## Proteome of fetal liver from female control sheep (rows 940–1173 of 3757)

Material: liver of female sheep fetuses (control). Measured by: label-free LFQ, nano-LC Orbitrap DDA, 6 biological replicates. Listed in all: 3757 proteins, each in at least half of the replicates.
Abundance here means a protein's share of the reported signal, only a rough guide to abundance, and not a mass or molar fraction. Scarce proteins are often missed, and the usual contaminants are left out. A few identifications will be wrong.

940. TNPO1 (Transportin-1) from Bos taurus  100 ppm
941. PSMB2 (Proteasome subunit beta type-2) from Bos taurus  100 ppm
942. DUT (Uncharacterized protein) from Equus caballus  99 ppm
943. GSPT1 (G1 to S phase transition 1) from Bos taurus  99 ppm
944. ILF2 (Interleukin enhancer binding factor 2) from Bos taurus  99 ppm
945. GRN (Granulin precursor) from Ovis aries  99 ppm
946. LMAN1 (LMAN1 protein) from Bos taurus  99 ppm
947. RUVBL1 (RuvB-like helicase) from Bos taurus  99 ppm
948. ADD1 (Adducin 1) from Ovis aries  98 ppm
949. GLRX3 (Glutaredoxin 3) from Ovis aries  98 ppm
950. W5Q937 (Uncharacterized protein) from Ovis aries  98 ppm
951. HACD3 (Very-long-chain (3R)-3-hydroxyacyl-CoA dehydratase) from Ovis aries  98 ppm
952. NASP (Uncharacterized protein) from Ovis aries  98 ppm
953. LOC101108092 (Uncharacterized protein) from Ovis aries  98 ppm
954. USP14 (Ubiquitin carboxyl-terminal hydrolase 14) from Bos taurus  98 ppm
955. COX6C (Cytochrome c oxidase subunit 6C) from Bos taurus  97 ppm
956. QPRT (Nicotinate-nucleotide pyrophosphorylase [carboxylating]) from Bos taurus  97 ppm
957. UTRN (Utrophin) from Ovis aries  97 ppm
958. GSTM3 (Glutathione S-transferase) from Bos taurus  97 ppm
959. FKBP3 (Peptidyl-prolyl cis-trans isomerase FKBP3) from Bos taurus  97 ppm
960. H1FX (H1 histone family member X) from Bos taurus  97 ppm
961. ABCD3 (ABCD3 protein) from Bos taurus  96 ppm
962. GSR (Uncharacterized protein) from Bos taurus  96 ppm
963. PSMD6 (Proteasome 26S subunit, non-ATPase 6) from Equus caballus  96 ppm
964. MYH9 (Myosin heavy chain 9) from Ovis aries  95 ppm
965. HNRNPUL2 (Uncharacterized protein) from Bos taurus  95 ppm
966. RANBP3 (RAN binding protein 3) from Sus scrofa  95 ppm
967. RPL31 (Large ribosomal subunit protein eL31) from Bos taurus  95 ppm
968. SCYE1 (Aminoacyl tRNA synthetase complex interacting multifunctional protein 1) from Bos taurus  95 ppm
969. OTUB1 (Ubiquitin thioesterase) from Bos taurus  95 ppm
970. NARS (Asparagine--tRNA ligase, cytoplasmic) from Bos taurus  95 ppm
971. ZC3HAV1 from Ovis aries  95 ppm
972. A0A287BG57 (Uncharacterized protein) from Sus scrofa  94 ppm
973. RTN4 (Reticulon) from Bos taurus  94 ppm
974. DNAJC3 (DnaJ homolog subfamily C member 3) from Bos taurus  94 ppm
975. NIT2 (Omega-amidase NIT2) from Bos taurus  94 ppm
976. PSMA6 (Proteasome subunit alpha type-6) from Bos taurus  94 ppm
977. BLVRA (Biliverdin reductase A) from Bos taurus  94 ppm
978. W5PJJ7 (Uncharacterized protein) from Ovis aries  94 ppm
979. DPYSL2 (Dihydropyrimidinase-related protein 2) from Bos taurus  93 ppm
980. DHFR (Uncharacterized protein) from Bos taurus  93 ppm
981. NDUFS2 (NADH dehydrogenase [ubiquinone] iron-sulfur protein 2, mitochondrial) from Bos taurus  93 ppm
982. ASPDH (Aspartate dehydrogenase domain containing) from Bos taurus  93 ppm
983. RAB2A (Ras-related protein Rab-2A-like protein) from Equus caballus  93 ppm
984. HVCN1 (Hydrogen voltage gated channel 1) from Sus scrofa  93 ppm
985. DNAJA1 (DnaJ homolog subfamily A member 1) from Bos taurus  92 ppm
986. YARS (Tyrosine--tRNA ligase) from Ovis aries  92 ppm
987. GSN (Gelsolin isoform b) from Ovis aries  92 ppm
988. BCL2L12 (BCL2 like 12) from Equus caballus  92 ppm
989. CHDH (Choline dehydrogenase) from Bos taurus  92 ppm
990. HARS1 (Histidine--tRNA ligase, cytoplasmic) from Bos taurus  91 ppm
991. ILF3 (Interleukin enhancer binding factor 3) from Bos taurus  91 ppm
992. CDC37 (Hsp90 co-chaperone Cdc37) from Bos taurus  91 ppm
993. SMS (Spermine synthase) from Bos taurus  91 ppm
994. TPP2 (Tripeptidyl peptidase 2) from Ovis aries  91 ppm
995. JUP (Junction plakoglobin) from Bos taurus  91 ppm
996. SNRPN (Small nuclear ribonucleoprotein-associated protein N) from Bos taurus  90 ppm
997. CBX5 (Chromobox-like protein 5) from Ovis aries  90 ppm
998. FTCD (Uncharacterized protein) from Bos taurus  90 ppm
999. ELP1 (Elongator complex protein 1) from Ovis aries  90 ppm
1000. RPL28 (Large ribosomal subunit protein eL28) from Bos taurus  90 ppm
1001. ACAD10 (Acyl-CoA dehydrogenase family member 10) from Bos taurus  90 ppm
1002. RPL13A (Large ribosomal subunit protein uL13) from Bos taurus  90 ppm
1003. CLIC1 (Chloride intracellular channel protein 1) from Bos taurus  89 ppm
1004. GNPNAT1 (Glucosamine-phosphate N-acetyltransferase 1) from Bos taurus  89 ppm
1005. CTSZ (Cathepsin Z) from Bos taurus  89 ppm
1006. ACSL1 (Acyl-CoA synthetase long chain family member 1) from Bos taurus  89 ppm
1007. RBBP7 (Histone-binding protein RBBP7) from Bos taurus  89 ppm
1008. KPNA4 (Importin subunit alpha) from Bos taurus  89 ppm
1009. SLITRK3 (SLIT and NTRK like family member 3) from Equus caballus  88 ppm
1010. W5PP77 (Uncharacterized protein) from Ovis aries  88 ppm
1011. PLIN3 (Perilipin) from Capra hircus  88 ppm
1012. ACO1 (Cytoplasmic aconitate hydratase) from Bos taurus  88 ppm
1013. A0A286ZT61 (Mucin-2) from Sus scrofa  88 ppm
1014. LOC101118372 (Uncharacterized protein) from Ovis aries  88 ppm
1015. PDIA3 (Protein disulfide-isomerase) from Sus scrofa  87 ppm
1016. IPO7 (Importin 7) from Bos taurus  87 ppm
1017. LOC101114226 (Uncharacterized protein) from Ovis aries  87 ppm
1018. STAT1 (Signal transducer and activator of transcription) from Ovis aries  87 ppm
1019. EIF3E (Eukaryotic translation initiation factor 3 subunit E) from Bos taurus  87 ppm
1020. SERPINA5 (Serpin family A member 5) from Ovis aries  87 ppm
1021. PTPA (Serine/threonine-protein phosphatase 2A activator) from Bos taurus  86 ppm
1022. ADSL (Adenylosuccinate lyase) from Ovis aries  86 ppm
1023. SLC25A15 (Uncharacterized protein) from Ovis aries  86 ppm
1024. YWHAH (Tyrosine 3-monooxygenase/tryptophan 5-monooxygenase activation protein eta) from Ovis aries  86 ppm
1025. DHRS1 (Dehydrogenase/reductase 1) from Bos taurus  85 ppm
1026. SEPTIN11 (Septin-11) from Bos taurus  85 ppm
1027. DBNL (Drebrin like) from Ovis aries  85 ppm
1028. PSMD7 (26S proteasome non-ATPase regulatory subunit 7) from Bos taurus  85 ppm
1029. PACSIN3 (Protein kinase C and casein kinase substrate in neurons 3) from Ovis aries  85 ppm
1030. ATL3 (Atlastin GTPase 3) from Bos taurus  85 ppm
1031. NDUFB10 (NADH dehydrogenase [ubiquinone] 1 beta subcomplex subunit 10) from Bos taurus  84 ppm
1032. GSTT1 (Glutathione S-transferase theta-1) from Bos taurus  84 ppm
1033. EWSR1 (EWS RNA binding protein 1) from Ovis aries  84 ppm
1034. DPP3 (Dipeptidyl peptidase 3) from Bos taurus  84 ppm
1035. UROC1 (Urocanate hydratase 1) from Ovis aries  84 ppm
1036. ACTR1A (Alpha-centractin) from Sus scrofa  84 ppm
1037. BBOX1 (Gamma-butyrobetaine hydroxylase 1) from Ovis aries  83 ppm
1038. ILK (Scaffold protein ILK) from Bos taurus  83 ppm
1039. W5QHD5 (Uncharacterized protein) from Ovis aries  83 ppm
1040. NAP1L4 (Nucleosome assembly protein 1-like 4) from Bos taurus  83 ppm
1041. TUBA1C (Tubulin alpha-1C chain) from Bos taurus  83 ppm
1042. LOC101115172 (Uncharacterized protein) from Ovis aries  83 ppm
1043. PPID (Peptidyl-prolyl cis-trans isomerase D) from Bos taurus  83 ppm
1044. CTSA (Lysosomal protective protein) from Bos taurus  83 ppm
1045. IGF2BP1 (Uncharacterized protein) from Sus scrofa  83 ppm
1046. ANXA5 (Annexin) from Ovis aries  83 ppm
1047. VARS (Valyl-tRNA synthetase) from Bos taurus  82 ppm
1048. GLG1 (Golgi glycoprotein 1) from Sus scrofa  82 ppm
1049. TJP1 (Tight junction protein 1) from Ovis aries  82 ppm
1050. LMNB2 (Uncharacterized protein) from Bos taurus  82 ppm
1051. RPS21 (Small ribosomal subunit protein eS21) from Bos taurus  82 ppm
1052. TRIM25 (TRIM25 protein) from Bos taurus  82 ppm
1053. ABCA6 (ATP binding cassette subfamily A member 6) from Ovis aries  82 ppm
1054. HNRNPH3 (Heterogeneous nuclear ribonucleoprotein H3) from Equus caballus  82 ppm
1055. DYNLL1 (Dynein light chain 1, cytoplasmic) from Bos taurus  82 ppm
1056. IARS (Isoleucyl-tRNA synthetase) from Ovis aries  82 ppm
1057. GPX7 (Glutathione peroxidase 7) from Bos taurus  81 ppm
1058. COPS2 (COP9 signalosome subunit 2) from Sus scrofa  81 ppm
1059. DNPEP (Aspartyl aminopeptidase) from Bos taurus  81 ppm
1060. LARP4 (La ribonucleoprotein domain family member 4) from Ovis aries  81 ppm
1061. UBQLN1 (Ubiquilin 1) from Ovis aries  80 ppm
1062. AHSA1 (Activator of HSP90 ATPase activity 1) from Ovis aries  80 ppm
1063. PAFAH1B1 (Platelet-activating factor acetylhydrolase IB subunit beta) from Bos taurus  80 ppm
1064. CSRP1 (Cysteine and glycine-rich protein 1) from Bos taurus  80 ppm
1065. SEL1L (Uncharacterized protein) from Bos taurus  80 ppm
1066. ECHDC3 (Enoyl-CoA hydratase domain containing 3) from Ovis aries  80 ppm
1067. SURF4 (Surfeit locus protein 4) from Bos taurus  80 ppm
1068. HINT2 (Adenosine 5'-monophosphoramidase HINT2) from Bos taurus  80 ppm
1069. UFL1 (UFM1 specific ligase 1) from Ovis aries  80 ppm
1070. LOC101114861 (Platelet glycoprotein 4) from Capra hircus  79 ppm
1071. SRP72 (Signal recognition particle subunit SRP72) from Bos taurus  79 ppm
1072. FARP1 (FERM, ARH/RhoGEF and pleckstrin domain protein 1) from Bos taurus  79 ppm
1073. RAD23B (UV excision repair protein RAD23 homolog B) from Bos taurus  79 ppm
1074. DHRS7 (Dehydrogenase/reductase 7) from Ovis aries  78 ppm
1075. JPT2 (Jupiter microtubule associated homolog 2) from Bos taurus  78 ppm
1076. NDUFA8 (NADH dehydrogenase [ubiquinone] 1 alpha subcomplex subunit 8) from Ovis aries  78 ppm
1077. GUSB (Beta-glucuronidase) from Bos taurus  78 ppm
1078. ENPP1 (Ectonucleotide pyrophosphatase/phosphodiesterase 1) from Ovis aries  78 ppm
1079. P52898 (Dihydrodiol dehydrogenase 3) from Bos taurus  77 ppm
1080. FAH (Fumarylacetoacetase) from Bos taurus  77 ppm
1081. DNM2 (Dynamin-2) from Bos taurus  77 ppm
1082. LTN1 (Listerin E3 ubiquitin protein ligase 1) from Ovis aries  77 ppm
1083. PSMB7 (Proteasome subunit beta type) from Ovis aries  77 ppm
1084. SF3B2 (Splicing factor 3b subunit 2) from Equus caballus  77 ppm
1085. COPS5 (COP9 signalosome subunit 5) from Bos taurus  76 ppm
1086. SLC25A5 (ADP/ATP translocase 2-like protein) from Equus caballus  76 ppm
1087. TPK1 (Thiamine pyrophosphokinase) from Ovis aries  76 ppm
1088. VARS (Valyl-tRNA synthetase) from Equus caballus  76 ppm
1089. NDUFV2 (NADH dehydrogenase [ubiquinone] flavoprotein 2, mitochondrial) from Bos taurus  76 ppm
1090. SLC39A14 (Metal cation symporter ZIP14) from Bos taurus  76 ppm
1091. ASPH (Aspartate beta-hydroxylase) from Ovis aries  76 ppm
1092. PGLYRP1 (Peptidoglycan-recognition protein) from Ovis aries  76 ppm
1093. ISOC2 (Isochorismatase domain containing 2) from Ovis aries  75 ppm
1094. GMFB (Glia maturation factor beta) from Bos taurus  75 ppm
1095. EPB41 (Erythrocyte membrane protein band 4.1) from Ovis aries  75 ppm
1096. EPPK1 (Epiplakin 1) from Sus scrofa  75 ppm
1097. LOC101107401 (Uncharacterized protein) from Ovis aries  74 ppm
1098. Ociad1 (OCIA domain-containing protein 1) from Bos taurus  74 ppm
1099. PSMB4 (Proteasome subunit beta type-4) from Bos taurus  74 ppm
1100. NUDC (Nuclear migration protein nudC) from Bos taurus  74 ppm
1101. DHX15 (Uncharacterized protein) from Sus scrofa  74 ppm
1102. LACTB (Uncharacterized protein) from Sus scrofa  74 ppm
1103. CZIB (CXXC motif containing zinc binding protein) from Bos taurus  74 ppm
1104. NUDT21 (Cleavage and polyadenylation specificity factor subunit 5) from Bos taurus  74 ppm
1105. SRSF3 (Serine/arginine-rich splicing factor 3) from Bos taurus  74 ppm
1106. FGA (Fibrinogen alpha chain) from Bos taurus  74 ppm
1107. STRAP (Serine/threonine kinase receptor associated protein) from Equus caballus  73 ppm
1108. PREP (Prolyl endopeptidase) from Ovis aries  73 ppm
1109. PGRMC2 (Uncharacterized protein) from Sus scrofa  73 ppm
1110. THNSL2 (Threonine synthase like 2) from Ovis aries  73 ppm
1111. ARPC2 (Actin-related protein 2/3 complex subunit 2) from Bos taurus  73 ppm
1112. DHCR24 (24-dehydrocholesterol reductase) from Ovis aries  73 ppm
1113. APMAP (Adipocyte plasma membrane associated protein) from Ovis aries  73 ppm
1114. SERPINA3-3/SERPINA3-4 (Serpin A3-3) from Bos taurus  73 ppm
1115. CSNK2A1 (Casein kinase II subunit alpha) from Bos taurus  73 ppm
1116. CTBP1 (C-terminal binding protein 1) from Bos taurus  72 ppm
1117. Q6QA71 (Methylenetetrahydrofolate dehydrogenase) from Sus scrofa  72 ppm
1118. DDX6 (DEAD-box helicase 6) from Bos taurus  72 ppm
1119. MTPN (Myotrophin) from Ovis aries  72 ppm
1120. GSTT3 (Uncharacterized protein) from Bos taurus  72 ppm
1121. EIF4A3 (Eukaryotic initiation factor 4A-III) from Bos taurus  72 ppm
1122. TXNRD1 (Thioredoxin reductase 1) from Ovis aries  72 ppm
1123. NOP56 (NOP56 ribonucleoprotein) from Ovis aries  72 ppm
1124. GNB4 (G protein subunit beta 4) from Equus caballus  72 ppm
1125. PSMB6 (Proteasome subunit beta type-6) from Bos taurus  71 ppm
1126. FKBP1A (Peptidyl-prolyl cis-trans isomerase FKBP1A) from Bos taurus  71 ppm
1127. PPP1CA (Serine/threonine-protein phosphatase) from Sus scrofa  71 ppm
1128. NDUFA6 (NADH dehydrogenase [ubiquinone] 1 alpha subcomplex subunit 6) from Bos taurus  71 ppm
1129. MCFD2 (Multiple coagulation factor deficiency 2) from Bos taurus  71 ppm
1130. LACTB2 (Endoribonuclease LACTB2) from Bos taurus  71 ppm
1131. NUDT12 (NAD-capped RNA hydrolase NUDT12) from Bos taurus  71 ppm
1132. LOC101105810 (Uncharacterized protein) from Ovis aries  71 ppm
1133. ATXN10 (Ataxin 10) from Ovis aries  71 ppm
1134. SRP68 (Signal recognition particle subunit SRP68) from Ovis aries  71 ppm
1135. AIF1 (Allograft inflammatory factor 1) from Bos taurus  71 ppm
1136. NOP58 (NOP58 ribonucleoprotein) from Bos taurus  70 ppm
1137. PHPT1 (14 kDa phosphohistidine phosphatase) from Bos taurus  70 ppm
1138. TCEB2 (Elongin B) from Bos taurus  70 ppm
1139. SCO1 (Protein SCO1 homolog, mitochondrial) from Bos taurus  70 ppm
1140. GPS1 (G protein pathway suppressor 1) from Sus scrofa  70 ppm
1141. MESD (LRP chaperone MESD) from Bos taurus  70 ppm
1142. CMBL (Carboxymethylenebutenolidase homolog) from Bos taurus  70 ppm
1143. EIF6 (Eukaryotic translation initiation factor 6) from Bos taurus  70 ppm
1144. KIAA0368 from Ovis aries  70 ppm
1145. TOP2A (DNA topoisomerase 2) from Ovis aries  70 ppm
1146. ALDH7A1 (Aldehyde dehydrogenase 7 family member A1) from Equus caballus  70 ppm
1147. SEC24C (SEC24 homolog C, COPII coat complex component) from Bos taurus  69 ppm
1148. GCDH (Glutaryl-CoA dehydrogenase, mitochondrial) from Sus scrofa  69 ppm
1149. NAGA (N-acetylgalactosaminidase alpha) from Ovis aries  69 ppm
1150. CDC42 (Cell division control protein 42 homolog) from Bos taurus  69 ppm
1151. LOC101122788 (UDP-glucuronosyltransferase) from Ovis aries  69 ppm
1152. RPL35 (Large ribosomal subunit protein uL29) from Bos taurus  69 ppm
1153. MCCC1 (Methylcrotonoyl-CoA carboxylase 1) from Ovis aries  69 ppm
1154. C3orf58 (Chromosome 3 open reading frame 58) from Bos taurus  69 ppm
1155. STT3A (Dolichyl-diphosphooligosaccharide--protein glycosyltransferase subunit STT3A) from Bos taurus  69 ppm
1156. RHOC (Rho-related GTP-binding protein RhoC) from Bos taurus  69 ppm
1157. C2 (Uncharacterized protein) from Ovis aries  69 ppm
1158. PDCD6IP (Programmed cell death 6 interacting protein) from Ovis aries  68 ppm
1159. GSR (Glutathione-disulfide reductase) from Equus caballus  68 ppm
1160. LOC101120889 (Uncharacterized protein) from Ovis aries  68 ppm
1161. CNN3 (Calponin-3) from Bos taurus  68 ppm
1162. CMPK1 (UMP-CMP kinase) from Bos taurus  68 ppm
1163. SLC25A11 (Mitochondrial 2-oxoglutarate/malate carrier protein) from Ovis aries  68 ppm
1164. PYCR1 (Pyrroline-5-carboxylate reductase) from Ovis aries  68 ppm
1165. W5P2K5 (Uncharacterized protein) from Ovis aries  68 ppm
1166. HDAC1 (Histone deacetylase 1) from Bos taurus  67 ppm
1167. UBE2I (Ubiquitin conjugating enzyme E2 I) from Sus scrofa  67 ppm
1168. Q08ET7 (Cytochrome P450 isoform 2J) from Ovis aries  67 ppm
1169. CCAR2 (Cell cycle and apoptosis regulator 2) from Ovis aries  67 ppm
1170. COPZ1 (Coatomer subunit zeta-1) from Bos taurus  67 ppm
1171. CDC5L (Cell division cycle 5-like protein) from Bos taurus  67 ppm
1172. UPF1 (UPF1, RNA helicase and ATPase) from Equus caballus  67 ppm
1173. ETF1 (Eukaryotic peptide chain release factor subunit 1) from Bos taurus  67 ppm